# CTF4, DNA polymerase alpha-binding protein in Saccharomyces cerevisiae

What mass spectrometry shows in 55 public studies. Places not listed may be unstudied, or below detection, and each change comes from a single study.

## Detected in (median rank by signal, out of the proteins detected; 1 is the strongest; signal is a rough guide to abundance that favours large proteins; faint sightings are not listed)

- colonies | no. 1300 of 2500 (1 study)
- cultured cells | no. 1700 of 3700 (47 studies, middle half 1500 to 1900)
- meiotic cells | no. 1500 of 2600 (1 study)

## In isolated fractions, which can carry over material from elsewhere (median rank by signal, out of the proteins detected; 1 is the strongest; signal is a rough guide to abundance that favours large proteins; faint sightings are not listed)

- cultured cells, chromatin | no. 1000 of 4600 (1 study)

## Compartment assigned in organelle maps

- nucleus | yeast cells

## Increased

- Zeocin vs untreated, in wild-type cells, in chromatin fraction of alpha-factor G1-arrested Saccharomyces cerevisiae cells: 1.4x (n=3)
- 42 °C for 30 min vs 25 °C, Hsf1-depleted Msn2/4-deleted cells, in Saccharomyces cerevisiae anchor-away strain cells: 2.6x (n=3)

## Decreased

- 46 °C for 30 min vs 25 °C, in soluble fraction of Saccharomyces cerevisiae cultures: 2.5x (n=3)

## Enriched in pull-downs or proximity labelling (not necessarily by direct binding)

- GFP-Psf2 pull-down vs untagged control, S phase, in anti-GFP pull-downs from Saccharomyces cerevisiae cells: 83000x (n=3)
- GFP-Psf2 pull-down vs untagged control, hydroxyurea-arrested S phase, in anti-GFP pull-downs from Saccharomyces cerevisiae cells: 4400x (n=3)
- His-Hsc82 pull-down vs untagged strain pull-down, in cobalt-affinity pull-downs from UV-irradiated Saccharomyces cerevisiae W303 cells: 3.1x (n=3)

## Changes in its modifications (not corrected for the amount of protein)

- S377 phosphorylation (Q01454): 8 days of starvation vs exponential growth, both untreated, in Saccharomyces cerevisiae cells grown in SD medium: quantified only in day 8 untreated (n=3)
- T401 phosphorylation (Q01454): nitrogen starvation vs exponential growth, wild type, in Saccharomyces cerevisiae wild-type cells grown in synthetic dextrose complete medium: 1.6x lower (n=6)